## Drosophila melanogaster thw (Thawb)

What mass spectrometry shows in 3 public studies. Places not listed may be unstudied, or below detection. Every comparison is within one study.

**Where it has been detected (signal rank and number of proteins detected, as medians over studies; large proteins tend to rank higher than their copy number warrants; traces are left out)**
- prepupa	rank 3700 of 6900 (1 study)

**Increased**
- POLγ exonuclease-deficient mtDNA mutator vs tamas wild-type control, in whole third instar Drosophila melanogaster larvae: 2-fold (n=4)

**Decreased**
- salm knockdown vs wild type, in indirect flight muscles of adult Drosophila melanogaster: 8-fold (n=2)

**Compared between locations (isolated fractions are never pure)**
- jump muscle vs flight muscle, in Drosophila melanogaster: 35-fold lower (n=2)